# Felis catus PDCD6IP BRO1 domain-containing protein

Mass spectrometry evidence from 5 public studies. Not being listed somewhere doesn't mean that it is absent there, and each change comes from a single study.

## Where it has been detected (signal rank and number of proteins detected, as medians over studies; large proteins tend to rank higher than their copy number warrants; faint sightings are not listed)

- renal medulla — #180 of 2400 (1 study)
- renal cortex — #240 of 2600 (1 study)
- blood serum — #460 of 1600 (1 study)
- brain — #580 of 1300 (1 study)
- oocytes — #1000 of 3200 (1 study)
- skeletal muscle — #1400 of 2100 (1 study)